Large extracellular vesicles from human citrate plasma: blood stored 7 days at room temperature versus processed at once [1-163 of 652]

Blood from healthy adults was drawn into 3.2% sodium citrate tubes, which prevent clotting by binding calcium but contain no cell-stabilizing additive. Plasma was prepared either within an hour or after the tubes had stood 7 days at room temperature. Large extracellular vesicles were then pelleted at 10,000 g and purified by size exclusion chromatography, so the comparison shows what prolonged storage of unstabilized blood adds to or removes from the vesicle proteome.

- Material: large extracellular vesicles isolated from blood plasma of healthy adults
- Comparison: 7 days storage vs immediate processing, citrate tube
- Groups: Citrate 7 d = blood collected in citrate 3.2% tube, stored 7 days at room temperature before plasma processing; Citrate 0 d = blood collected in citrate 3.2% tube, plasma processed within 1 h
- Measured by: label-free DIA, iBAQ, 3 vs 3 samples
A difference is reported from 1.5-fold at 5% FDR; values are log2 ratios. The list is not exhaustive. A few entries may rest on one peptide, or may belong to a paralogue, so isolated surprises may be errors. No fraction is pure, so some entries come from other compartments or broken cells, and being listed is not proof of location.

Of 1658 proteins tested, 362 were higher and 290 lower in “Citrate 7 d” than in “Citrate 0 d”.

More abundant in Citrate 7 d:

| Gene name | Protein name | Log2 ratio | q |
| --- | --- | --- | --- |
| GCA | Grancalcin | +8.7 | 0.009 |
| ATP7A | Copper-transporting ATPase 1 | +8.4 | 0.009 |
| VIM | Vimentin | +8.4 | 0.009 |
| ANPEP | Aminopeptidase N | +7.7 | 0.02 |
| MMP8 | Neutrophil collagenase | +7.3 | 0.01 |
| NSF | Vesicle-fusing ATPase | +7.2 | 0.01 |
| CHMP4A | Charged multivesicular body protein 4a | +6.8 | 0.009 |
| CEACAM8 | Cell adhesion molecule CEACAM8 | +6.7 | 0.02 |
| H4C1 | Histone H4 | +6.6 | 0.003 |
| HNRNPD | Heterogeneous nuclear ribonucleoprotein D0 | +6.6 | 0.01 |
| GOLGA7 | Golgin subfamily A member 7 | +6.6 | 0.03 |
| S100A9 | Protein S100-A9 | +6.5 | 0.003 |
| MYO1F | Unconventional myosin-If | +6.4 | 0.01 |
| CYBA | Cytochrome b-245 light chain | +6.3 | 0.009 |
| VPS4A | Vacuolar protein sorting-associated protein 4A | +6.1 | 0.009 |
| HEBP1 | Heme-binding protein 1 | +6.0 | 0.02 |
| RPS2 | Small ribosomal subunit protein uS5 | +5.9 | 0.02 |
| RAB27A | Ras-related protein Rab-27A | +5.9 | 0.01 |
| CLC | Galectin-10 | +5.9 | 0.009 |
| SVIP | Small VCP/p97-interacting protein | +5.9 | 0.009 |
| FMNL1 | Formin-like protein 1 | +5.9 | 0.009 |
| AGO2 | Protein argonaute-2 | +5.7 | 0.02 |
| LTA4H | Leukotriene A-4 hydrolase | +5.7 | 0.01 |
| ITGAM | Integrin alpha-M | +5.7 | 0.009 |
| ADSS2 | Adenylosuccinate synthetase isozyme 2 | +5.7 | 0.03 |
| LTB4R | Leukotriene B4 receptor 1 | +5.6 | 0.02 |
| VNN2 | Pantetheine hydrolase VNN2 | +5.5 | 0.009 |
| BROX | BRO1 domain-containing protein BROX | +5.4 | 0.009 |
| PRTN3 | Myeloblastin | +5.4 | 0.02 |
| GCLC | Glutamate--cysteine ligase catalytic subunit | +5.3 | 0.009 |
| ITGAX | Integrin alpha-X | +5.2 | 0.04 |
| CA1 | Carbonic anhydrase 1 | +5.0 | 0.01 |
| RPS9 | Small ribosomal subunit protein uS4 | +5.0 | 0.02 |
| NSFL1C | NSFL1 cofactor p47 | +5.0 | 0.04 |
| S100A8 | Protein S100-A8 | +5.0 | 0.009 |
| LCK | Tyrosine-protein kinase Lck | +4.9 | 0.009 |
| LCN2 | Neutrophil gelatinase-associated lipocalin | +4.9 | 0.01 |
| EPB41L2 | Band 4.1-like protein 2 | +4.8 | 0.02 |
| SNCA | Alpha-synuclein | +4.8 | 0.02 |
| S100A6 | Protein S100-A6 | +4.7 | 0.03 |
| TMC6 | Transmembrane channel-like protein 6 | +4.7 | 0.01 |

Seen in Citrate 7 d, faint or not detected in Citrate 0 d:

| Gene | Description | Replicates detected |
| --- | --- | --- |
| PTMA | Prothymosin alpha | 3/3 |
| UBXN6 | UBX domain-containing protein 6 | 3/3 |
| HBG2 | Hemoglobin subunit gamma-2 | 3/3 |
| H3-7 | Histone H3-7 | 3/3 |
| HMGB2 | High mobility group protein B2 | 3/3 |
| HMGB1 | High mobility group protein B1 | 3/3 |
| GYPA | Glycophorin-A | 3/3 |
| H1-2 | Histone H1.2 | 3/3 |
| HNRNPA1 | Heterogeneous nuclear ribonucleoprotein A1 | 3/3 |
| RPL12 | Large ribosomal subunit protein uL11 | 3/3 |
| S100A11 | Protein S100-A11 | 3/3 |
| NCF1 | Neutrophil cytosol factor 1 | 3/3 |
| GLRX | Glutaredoxin-1 | 3/3 |
| NCL | Nucleolin | 3/3 |
| HK3 | Hexokinase-3 | 3/3 |
| MME | Neprilysin | 3/3 |
| LXN | Latexin | 3/3 |
| SRSF3 | Serine/arginine-rich splicing factor 3 | 3/3 |
| CD3G | T-cell surface glycoprotein CD3 gamma chain | 3/3 |
| S100P | Protein S100-P | 3/3 |
| HMBS | Porphobilinogen deaminase | 3/3 |
| CIB1 | Calcium and integrin-binding protein 1 | 3/3 |
| HDGF | Hepatoma-derived growth factor | 3/3 |
| LILRB2 | Leukocyte immunoglobulin-like receptor subfamily B member 2 | 3/3 |
| SIRPB1 | Signal-regulatory protein beta-1 | 3/3 |
| SERPINB10 | Serpin B10 | 3/3 |
| RPS6 | Small ribosomal subunit protein eS6 | 3/3 |
| IFITM3 | Interferon-induced transmembrane protein 3 | 3/3 |
| STAMBP | STAM-binding protein | 3/3 |
| RPL15 | Large ribosomal subunit protein eL15 | 3/3 |
| SNRPD2 | Small nuclear ribonucleoprotein Sm D2 | 3/3 |
| NCF2 | Neutrophil cytosol factor 2 | 3/3 |
| HBQ1 | Hemoglobin subunit theta-1 | 3/3 |
| ADGRE3 | Adhesion G protein-coupled receptor E3 | 3/3 |
| DDI2 | Protein DDI1 homolog 2 | 3/3 |
| TMC8 | Transmembrane channel-like protein 8 | 3/3 |
| MNDA | Myeloid cell nuclear differentiation antigen | 3/3 |
| DNAJB2 | DnaJ homolog subfamily B member 2 | 3/3 |
| OLFM4 | Olfactomedin-4 | 3/3 |
| PADI2 | Protein-arginine deiminase type-2 | 3/3 |
| SLC31A1 | High affinity copper uptake protein 1 | 3/3 |

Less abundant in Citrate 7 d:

| Gene name | Protein | Log2 ratio | q |
| --- | --- | --- | --- |
| IGHG4 | Immunoglobulin heavy constant gamma 4 | -8.0 | 0.02 |
| KLKB1 | Plasma kallikrein | -7.5 | 0.03 |
| DUT | Deoxyuridine 5'-triphosphate nucleotidohydrolase, mitochondrial | -7.0 | 0.01 |
| FCN2 | Ficolin-2 | -6.7 | 0.02 |
| TST | Thiosulfate sulfurtransferase | -6.4 | 0.01 |
| IGHV3-72 | Immunoglobulin heavy variable 3-72 | -6.0 | 0.02 |
| IGHV3-74 | Immunoglobulin heavy variable 3-74 | -5.9 | 0.05 |
| LPA | Apolipoprotein(a) | -5.8 | 0.04 |
| NID1 | Nidogen-1 | -5.7 | 0.01 |
| CFI | Complement factor I | -5.7 | 0.03 |
| FCGBP | IgGFc-binding protein | -5.6 | 0.02 |
| HPSE | Heparanase | -5.5 | 0.03 |
| APOC4 | Apolipoprotein C-IV | -5.5 | 0.009 |
| HNRNPR | Heterogeneous nuclear ribonucleoprotein R | -5.2 | 0.03 |
| GLB1 | Beta-galactosidase | -5.2 | 0.01 |
| PPIF | Peptidyl-prolyl cis-trans isomerase F, mitochondrial | -5.1 | 0.02 |
| CALD1 | Caldesmon | -4.9 | 0.02 |
| APOC2 | Apolipoprotein C-II | -4.9 | 0.01 |
| EMG1 | Ribosomal RNA small subunit methyltransferase NEP1 | -4.8 | 0.02 |
| PF4 | Platelet factor 4 | -4.7 | 0.01 |
| SERPINF1 | Pigment epithelium-derived factor | -4.6 | 0.01 |
| PF4V1 | Platelet factor 4 variant | -4.6 | 0.02 |
| NEXN | Nexilin | -4.6 | 0.01 |
| RGS18 | Regulator of G-protein signaling 18 | -4.6 | 0.02 |
| SELL | L-selectin | -4.5 | 0.03 |
| PPBP | Platelet basic protein | -4.4 | 0.02 |
| SLC25A6 | ADP/ATP translocase 3 | -4.4 | 0.02 |
| CRIP2 | Cysteine-rich protein 2 | -4.4 | 0.03 |
| IGHV6-1 | Immunoglobulin heavy variable 6-1 | -4.3 | 0.01 |
| OCRL | Inositol polyphosphate 5-phosphatase OCRL | -4.2 | 0.03 |
| IGKV4-1 | Immunoglobulin kappa variable 4-1 | -4.2 | 0.01 |
| CFH | Complement factor H | -4.1 | 0.009 |
| SELENOP | Selenoprotein P | -4.1 | 0.02 |
| CFHR1 | Complement factor H-related protein 1 | -4.1 | 0.01 |
| AGT | Angiotensinogen | -4.1 | 0.01 |
| CTTN | Src substrate cortactin | -4.1 | 0.03 |
| PKHD1L1 | Fibrocystin-L | -4.0 | 0.03 |
| IGHV3-49 | Immunoglobulin heavy variable 3-49 | -4.0 | 0.05 |
| ORM1 | Alpha-1-acid glycoprotein 1 | -4.0 | 0.03 |
| LRRFIP2 | Leucine-rich repeat flightless-interacting protein 2 | -3.9 | 0.01 |

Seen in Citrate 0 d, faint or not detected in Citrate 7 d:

| Gene | Description | Replicates detected |
| --- | --- | --- |
| SRGN | Serglycin | 3/3 |
| IGLV2-18 | Immunoglobulin lambda variable 2-18 | 3/3 |
| PPP1R3E | Protein phosphatase 1 regulatory subunit 3E | 3/3 |
| TIMP1 | Metalloproteinase inhibitor 1 | 3/3 |
| TXNDC16 | Thioredoxin domain-containing protein 16 | 3/3 |
| GPX3 | Glutathione peroxidase 3 | 3/3 |
| IGHV1-18 | Immunoglobulin heavy variable 1-18 | 3/3 |
| VPS72 | Vacuolar protein sorting-associated protein 72 homolog | 3/3 |
| IGHV5-51 | Immunoglobulin heavy variable 5-51 | 3/3 |
| IGKV1-6 | Immunoglobulin kappa variable 1-6 | 3/3 |
| IGHV2-26 | Immunoglobulin heavy variable 2-26 | 3/3 |
| CALU | Calumenin | 3/3 |
| ATP5IF1 | ATPase inhibitor, mitochondrial | 3/3 |
| DBN1 | Drebrin | 3/3 |
| SPCS1 | Signal peptidase complex subunit 1 | 3/3 |
| FAM162A | Protein FAM162A | 3/3 |
| IGFALS | Insulin-like growth factor-binding protein complex acid labile subunit | 3/3 |
| ACOT13 | Acyl-coenzyme A thioesterase 13 | 3/3 |
| APLP2 | Amyloid beta precursor like protein 2 | 3/3 |
| MASP1 | Mannan-binding lectin serine protease 1 | 3/3 |
| CPN1 | Carboxypeptidase N catalytic chain | 3/3 |
| CRTAC1 | Cartilage acidic protein 1 | 3/3 |
| STARD3NL | STARD3 N-terminal-like protein | 3/3 |
| KGD4 | Alpha-ketoglutarate dehydrogenase component 4 | 3/3 |
| FGFR1OP2 | FGFR1 oncogene partner 2 | 3/3 |
| MT-ATP6 | ATP synthase F(0) complex subunit a | 3/3 |
| MASP2 | Mannan-binding lectin serine protease 2 | 3/3 |
| IGHV3-73 | Immunoglobulin heavy variable 3-73 | 3/3 |
| MFSD1 | Lysosomal dipeptide transporter MFSD1 | 3/3 |
| ATL1 | Atlastin-1 | 3/3 |
| ABHD10 | Palmitoyl-protein thioesterase ABHD10, mitochondrial | 3/3 |
| ETFA | Electron transfer flavoprotein subunit alpha, mitochondrial | 3/3 |
| NDUFA7 | NADH dehydrogenase [ubiquinone] 1 alpha subcomplex subunit 7 | 3/3 |
| F13B | Coagulation factor XIII B chain | 3/3 |
| CPB2 | Carboxypeptidase B2 | 3/3 |
| UQCRQ | Cytochrome b-c1 complex subunit 8 | 3/3 |
| LUM | Lumican | 3/3 |
| DHRS7B | Dehydrogenase/reductase SDR family member 7B | 3/3 |
| ECI1 | Enoyl-CoA delta isomerase 1, mitochondrial | 3/3 |
| IGLL1 | Immunoglobulin lambda-like polypeptide 1 | 3/3 |
| MST1 | Hepatocyte growth factor-like protein | 3/3 |

Many of the proteins that rise are neutrophil proteins, including grancalcin, neutrophil collagenase (MMP8), CEACAM8, S100A9, myeloblastin (PRTN3) and integrin alpha-M, alongside histones and HMGB1/2. This points to material released ex vivo by white blood cells during storage rather than to vesicles circulating in the body. Platelet factor 4, platelet basic protein and several plasma proteins fall, which may partly reflect dilution by the newly released material.